# purL – Phosphoribosylformylglycinamidine synthase subunit PurL, Streptomyces coelicolor [Q9RKK5]

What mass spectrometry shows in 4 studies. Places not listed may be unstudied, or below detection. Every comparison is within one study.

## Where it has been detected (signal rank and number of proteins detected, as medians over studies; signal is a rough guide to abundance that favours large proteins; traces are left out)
* cultured cells | #380 of 1900 (4 studies, 180 to 770)

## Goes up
* Streptomyces coelicolor colonies grown on SFM agar; strain 2H1I vs wild type: 1.5× (n=3)
* Streptomyces coelicolor colonies grown on SFM agar; strain 9H1A vs wild type: 1.7× (n=3)